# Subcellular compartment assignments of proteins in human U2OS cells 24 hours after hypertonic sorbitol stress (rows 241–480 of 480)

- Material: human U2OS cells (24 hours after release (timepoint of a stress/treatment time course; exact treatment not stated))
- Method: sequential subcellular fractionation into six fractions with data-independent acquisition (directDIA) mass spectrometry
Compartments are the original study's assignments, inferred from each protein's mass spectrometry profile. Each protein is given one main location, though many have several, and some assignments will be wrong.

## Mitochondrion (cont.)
- OAT Ornithine aminotransferase, mitochondrial [P04181]
- OGDH 2-oxoglutarate dehydrogenase complex component E1 [Q02218]
- OXCT1 Succinyl-CoA:3-ketoacid coenzyme A transferase 1, mitochondrial [P55809]
- PCK2 Phosphoenolpyruvate carboxykinase [GTP], mitochondrial [Q16822]
- PDHX Pyruvate dehydrogenase protein X component, mitochondrial [O00330]
- PDP1 [Pyruvate dehydrogenase [acetyl-transferring]]-phosphatase 1, mitochondrial [Q9P0J1]
- PITRM1 Presequence protease, mitochondrial [Q5JRX3]
- PMPCA Mitochondrial-processing peptidase subunit alpha [Q10713]
- PMPCB Mitochondrial-processing peptidase subunit beta [O75439]
- POLRMT DNA-directed RNA polymerase, mitochondrial [O00411]
- PPIF Peptidyl-prolyl cis-trans isomerase F, mitochondrial [P30405]
- PYCR1 Pyrroline-5-carboxylate reductase 1, mitochondrial [P32322]
- RARS2 Probable arginine--tRNA ligase, mitochondrial [Q5T160]
- SDHA Succinate dehydrogenase [ubiquinone] flavoprotein subunit, mitochondrial [P31040]
- SLC25A1 Tricarboxylate transport protein, mitochondrial [P53007]
- SUCLG1 Succinate--CoA ligase [ADP/GDP-forming] subunit alpha, mitochondrial [P53597]
- TIMM10 Mitochondrial import inner membrane translocase subunit Tim10 [P62072]
- TIMM44 Mitochondrial import inner membrane translocase subunit TIM44 [O43615]
- TIMM50 Mitochondrial import inner membrane translocase subunit TIM50 [Q3ZCQ8]
- TOMM40 Mitochondrial import receptor subunit TOM40 homolog [O96008]
- TOMM70 Mitochondrial import receptor subunit TOM70 [O94826]
- TSFM Elongation factor Ts, mitochondrial [P43897]
- TUFM Elongation factor Tu, mitochondrial [P49411]
- UQCRC2 Cytochrome b-c1 complex subunit 2, mitochondrial [P22695]

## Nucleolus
- DDX21 Nucleolar RNA helicase 2 [Q9NR30]
- DDX50 ATP-dependent RNA helicase DDX50 [Q9BQ39]
- LYAR Cell growth-regulating nucleolar protein [Q9NX58]
- NAT10 RNA cytidine acetyltransferase [Q9H0A0]
- NOC2L Nucleolar complex protein 2 homolog [Q9Y3T9]
- NOL11 Nucleolar protein 11 [Q9H8H0]
- NOP56 Nucleolar protein 56 [O00567]
- NVL Nuclear valosin-containing protein-like [O15381]
- POLR1B DNA-directed RNA polymerase I subunit RPA2 [Q9H9Y6]
- PSPC1 Paraspeckle component 1 [Q8WXF1]
- RRP9 U3 small nucleolar RNA-interacting protein 2 [O43818]
- SIN3A Paired amphipathic helix protein Sin3a [Q96ST3]
- TOP1 DNA topoisomerase 1 [P11387]
- UTP14A U3 small nucleolar RNA-associated protein 14 homolog A [Q9BVJ6]

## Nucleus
- BTAF1 TATA-binding protein-associated factor 172 [O14981]
- CDKN2AIP CDKN2A-interacting protein [Q9NXV6]
- DDX24 ATP-dependent RNA helicase DDX24 [Q9GZR7]
- DNTTIP2 Deoxynucleotidyltransferase terminal-interacting protein 2 [Q5QJE6]
- FOXK1 Forkhead box protein K1 [P85037]
- GATAD2A Transcriptional repressor p66-alpha [Q86YP4]
- GTF2F1 General transcription factor IIF subunit 1 [P35269]
- GTF2F2 General transcription factor IIF subunit 2 [P13984]
- H1-0 Histone H1.0 [P07305]
- H1-10 Histone H1.10 [Q92522]
- H1-5 Histone H1.5 [P16401]
- H3-3A Histone H3.3 [P84243]
- H4C1 Histone H4 [P62805]
- HP1BP3 Heterochromatin protein 1-binding protein 3 [Q5SSJ5]
- IMP3 U3 small nucleolar ribonucleoprotein protein IMP3 [Q9NV31]
- KDM1A Lysine-specific histone demethylase 1A [O60341]
- KDM3B Lysine-specific demethylase 3B [Q7LBC6]
- KIF22 Kinesin-like protein KIF22 [Q14807]
- KIF4A Chromosome-associated kinesin KIF4A [O95239]
- LEMD3 Inner nuclear membrane protein Man1 [Q9Y2U8]
- LMNA Prelamin-A/C [P02545]
- LMNB1 Lamin-B1 [P20700]
- LMNB2 Lamin-B2 [Q03252]
- MSH3 DNA mismatch repair protein Msh3 [P20585]
- MTA2 Metastasis-associated protein MTA2 [O94776]
- NBN Nibrin [O60934]
- NCAPD3 Condensin-2 complex subunit D3 [P42695]
- NOP10 H/ACA ribonucleoprotein complex subunit 3 [Q9NPE3]
- NUP155 Nuclear pore complex protein Nup155 [O75694]
- NUP93 Nuclear pore complex protein Nup93 [Q8N1F7]
- ORC2 Origin recognition complex subunit 2 [Q13416]
- PDS5A Sister chromatid cohesion protein PDS5 homolog A [Q29RF7]
- PDS5B Sister chromatid cohesion protein PDS5 homolog B [Q9NTI5]
- POLR2A DNA-directed RNA polymerase II subunit RPB1 [P24928]
- PSIP1 PC4 and SFRS1-interacting protein [O75475]
- RAD21 Double-strand-break repair protein rad21 homolog [O60216]
- RFC2 Replication factor C subunit 2 [P35250]
- RFC3 Replication factor C subunit 3 [P40938]
- RFC4 Replication factor C subunit 4 [P35249]
- RFC5 Replication factor C subunit 5 [P40937]
- SMARCA5 SWI/SNF-related matrix-associated actin-dependent regulator of chromatin subfamily A member 5 [O60264]
- SMARCC1 SWI/SNF complex subunit SMARCC1 [Q92922]
- SMC6 Structural maintenance of chromosomes protein 6 [Q96SB8]
- SNU13 NHP2-like protein 1 [P55769]
- SNW1 SNW domain-containing protein 1 [Q13573]
- TCEA1 Transcription elongation factor A protein 1 [P23193]
- TERF2 Telomeric repeat-binding factor 2 [Q15554]
- THOC1 THO complex subunit 1 [Q96FV9]
- THOC2 THO complex subunit 2 [Q8NI27]
- THOC5 THO complex subunit 5 [Q13769]
- TOP2A DNA topoisomerase 2-alpha [P11388]
- XRCC1 DNA repair protein XRCC1 [P18887]
- YY1 Transcriptional repressor protein YY1 [P25490]

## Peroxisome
- ACAA1 3-ketoacyl-CoA thiolase, peroxisomal [P09110]
- ACOX1 Peroxisomal acyl-coenzyme A oxidase 1 [Q15067]
- ACOX3 Peroxisomal acyl-coenzyme A oxidase 3 [O15254]
- AGPS Alkyldihydroxyacetonephosphate synthase, peroxisomal [O00116]
- DECR2 Peroxisomal 2,4-dienoyl-CoA reductase [(3E)-enoyl-CoA-producing] [Q9NUI1]
- EHHADH Peroxisomal bifunctional enzyme [Q08426]
- FAR1 Fatty acyl-CoA reductase 1 [Q8WVX9]
- HSD17B4 Peroxisomal multifunctional enzyme type 2 [P51659]
- LONP2 Lon protease homolog 2, peroxisomal [Q86WA8]
- PEX11B Peroxisomal membrane protein 11B [O96011]
- PXMP2 Peroxisomal membrane protein 2 [Q9NR77]
- SLC25A17 Peroxisomal membrane protein PMP34 [O43808]

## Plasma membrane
- ADAM17 Disintegrin and metalloproteinase domain-containing protein 17 [P78536]
- ATP1A1 Sodium/potassium-transporting ATPase subunit alpha-1 [P05023]
- ATP1B1 Sodium/potassium-transporting ATPase subunit beta-1 [P05026]
- ATP2B1 Plasma membrane calcium-transporting ATPase 1 [P20020]
- BCAM Basal cell adhesion molecule [P50895]
- CD151 CD151 antigen [P48509]
- CDH2 Cadherin-2 [P19022]
- CNP 2',3'-cyclic-nucleotide 3'-phosphodiesterase [P09543]
- CPD Carboxypeptidase D [O75976]
- CTNNB1 Catenin beta-1 [P35222]
- FLOT1 Flotillin-1 [O75955]
- FLOT2 Flotillin-2 [Q14254]
- GNAI3 Guanine nucleotide-binding protein G(i) subunit alpha-3 [P08754]
- GPR108 Protein GPR108 [Q9NPR9] | UniProt's location: Golgi
- ITGA2 Integrin alpha-2 [P17301]
- ITGA5 Integrin alpha-5 [P08648]
- ITGA6 Integrin alpha-6 [P23229]
- ITGB1 Integrin beta-1 [P05556]
- ITGB5 Integrin beta-5 [P18084]
- L1CAM Neural cell adhesion molecule L1 [P32004]
- LNPEP Leucyl-cystinyl aminopeptidase [Q9UIQ6]
- MRC2 C-type mannose receptor 2 [Q9UBG0]
- MYADM Myeloid-associated differentiation marker [Q96S97]
- NECTIN2 Nectin-2 [Q92692]
- NEGR1 Neuronal growth regulator 1 [Q7Z3B1]
- PKP4 Plakophilin-4 [Q99569]
- PLP2 Proteolipid protein 2 [Q04941]
- PLXNA1 Plexin-A1 [Q9UIW2]
- PLXNB2 Plexin-B2 [O15031]
- PTPRK Receptor-type tyrosine-protein phosphatase kappa [Q15262]
- RALB Ras-related protein Ral-B [P11234]
- RHOG Rho-related GTP-binding protein RhoG [P84095]
- SLC2A1 Solute carrier family 2, facilitated glucose transporter member 1 [P11166]
- SLC39A6 Zinc transporter ZIP6 [Q13433]
- SLC7A1 High affinity cationic amino acid transporter 1 [P30825]
- SLC7A5 Large neutral amino acids transporter small subunit 1 [Q01650]
- SNAP23 Synaptosomal-associated protein 23 [O00161]
- STOM Stomatin [P27105]
- STX4 Syntaxin-4 [Q12846]
- SYNGR2 Synaptogyrin-2 [O43760] | UniProt's location: cytoplasmic vesicle membrane and cytoplasmic vesicle
- UTRN Utrophin [P46939]

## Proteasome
- PSMA1 Proteasome subunit alpha type-1 [P25786]
- PSMA2 Proteasome subunit alpha type-2 [P25787]
- PSMA4 Proteasome subunit alpha type-4 [P25789]
- PSMA5 Proteasome subunit alpha type-5 [P28066]
- PSMA6 Proteasome subunit alpha type-6 [P60900]
- PSMA7 Proteasome subunit alpha type-7 [O14818]
- PSMB1 Proteasome subunit beta type-1 [P20618]
- PSMB2 Proteasome subunit beta type-2 [P49721]
- PSMB3 Proteasome subunit beta type-3 [P49720]
- PSMB4 Proteasome subunit beta type-4 [P28070]
- PSMB6 Proteasome subunit beta type-6 [P28072]
- PSMB7 Proteasome subunit beta type-7 [Q99436]
- PSMB8 Proteasome subunit beta type-8 [P28062]
- PSMC1 26S proteasome regulatory subunit 4 [P62191]
- PSMC2 26S proteasome regulatory subunit 7 [P35998]
- PSMC4 26S proteasome regulatory subunit 6B [P43686]
- PSMD1 26S proteasome non-ATPase regulatory subunit 1 [Q99460]
- PSMD10 26S proteasome non-ATPase regulatory subunit 10 [O75832]
- PSMD11 26S proteasome non-ATPase regulatory subunit 11 [O00231]
- PSMD12 26S proteasome non-ATPase regulatory subunit 12 [O00232]
- PSMD13 26S proteasome non-ATPase regulatory subunit 13 [Q9UNM6]
- PSMD14 26S proteasome non-ATPase regulatory subunit 14 [O00487]
- PSMD2 26S proteasome non-ATPase regulatory subunit 2 [Q13200]
- PSMD3 26S proteasome non-ATPase regulatory subunit 3 [O43242]
- PSMD4 26S proteasome non-ATPase regulatory subunit 4 [P55036]
- PSMD6 26S proteasome non-ATPase regulatory subunit 6 [Q15008]
- PSMD7 26S proteasome non-ATPase regulatory subunit 7 [P51665]
- PSMD8 26S proteasome non-ATPase regulatory subunit 8 [P48556]
- PSME1 Proteasome activator complex subunit 1 [Q06323]
- PSME2 Proteasome activator complex subunit 2 [Q9UL46]
- PSME3 Proteasome activator complex subunit 3 [P61289]

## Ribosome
- RPL10 Large ribosomal subunit protein uL16 [P27635]
- RPL10A Large ribosomal subunit protein uL1 [P62906]
- RPL12 Large ribosomal subunit protein uL11 [P30050]
- RPL13 Large ribosomal subunit protein eL13 [P26373]
- RPL13A Large ribosomal subunit protein uL13 [P40429]
- RPL14 Large ribosomal subunit protein eL14 [P50914]
- RPL15 Large ribosomal subunit protein eL15 [P61313]
- RPL18 Large ribosomal subunit protein eL18 [Q07020]
- RPL18A Large ribosomal subunit protein eL20 [Q02543]
- RPL19 Large ribosomal subunit protein eL19 [P84098]
- RPL21 Large ribosomal subunit protein eL21 [P46778]
- RPL23 Large ribosomal subunit protein uL14 [P62829]
- RPL23A Large ribosomal subunit protein uL23 [P62750]
- RPL24 Large ribosomal subunit protein eL24 [P83731]
- RPL27 Large ribosomal subunit protein eL27 [P61353]
- RPL27A Large ribosomal subunit protein uL15 [P46776]
- RPL28 Large ribosomal subunit protein eL28 [P46779]
- RPL29 Large ribosomal subunit protein eL29 [P47914]
- RPL3 Large ribosomal subunit protein uL3 [P39023]
- RPL30 Large ribosomal subunit protein eL30 [P62888]
- RPL31 Large ribosomal subunit protein eL31 [P62899]
- RPL32 Large ribosomal subunit protein eL32 [P62910]
- RPL34 Large ribosomal subunit protein eL34 [P49207]
- RPL35 Large ribosomal subunit protein uL29 [P42766]
- RPL35A Large ribosomal subunit protein eL33 [P18077]
- RPL36 Large ribosomal subunit protein eL36 [Q9Y3U8]
- RPL37A Large ribosomal subunit protein eL43 [P61513]
- RPL38 Large ribosomal subunit protein eL38 [P63173]
- RPL4 Large ribosomal subunit protein uL4 [P36578]
- RPL5 Large ribosomal subunit protein uL18 [P46777]
- RPL6 Large ribosomal subunit protein eL6 [Q02878]
- RPL7 Large ribosomal subunit protein uL30 [P18124]
- RPL7A Large ribosomal subunit protein eL8 [P62424]
- RPL8 Large ribosomal subunit protein uL2 [P62917]
- RPL9 Large ribosomal subunit protein uL6 [P32969]
- RPLP0 Large ribosomal subunit protein uL10 [P05388]
- RPLP1 Large ribosomal subunit protein P1 [P05386]
- RPLP2 Large ribosomal subunit protein P2 [P05387]
- RPS11 Small ribosomal subunit protein uS17 [P62280]
- RPS12 Small ribosomal subunit protein eS12 [P25398]
- RPS13 Small ribosomal subunit protein uS15 [P62277]
- RPS14 Small ribosomal subunit protein uS11 [P62263]
- RPS15 Small ribosomal subunit protein uS19 [P62841]
- RPS15A Small ribosomal subunit protein uS8 [P62244]
- RPS16 Small ribosomal subunit protein uS9 [P62249]
- RPS18 Small ribosomal subunit protein uS13 [P62269]
- RPS19 Small ribosomal subunit protein eS19 [P39019]
- RPS2 Small ribosomal subunit protein uS5 [P15880]
- RPS20 Small ribosomal subunit protein uS10 [P60866]
- RPS21 Small ribosomal subunit protein eS21 [P63220]
- RPS23 Small ribosomal subunit protein uS12 [P62266]
- RPS25 Small ribosomal subunit protein eS25 [P62851]
- RPS26 Small ribosomal subunit protein eS26 [P62854]
- RPS27 Small ribosomal subunit protein eS27 [P42677]
- RPS28 Small ribosomal subunit protein eS28 [P62857]
- RPS29 Small ribosomal subunit protein uS14 [P62273]
- RPS3 Small ribosomal subunit protein uS3 [P23396]
- RPS3A Small ribosomal subunit protein eS1 [P61247]
- RPS4X Small ribosomal subunit protein eS4, X isoform [P62701]
- RPS5 Small ribosomal subunit protein uS7 [P46782]
- RPS6 Small ribosomal subunit protein eS6 [P62753]
- RPS7 Small ribosomal subunit protein eS7 [P62081]
- RPS8 Small ribosomal subunit protein eS8 [P62241]
- RPS9 Small ribosomal subunit protein uS4 [P46781]
- RPSA Small ribosomal subunit protein uS2 [P08865]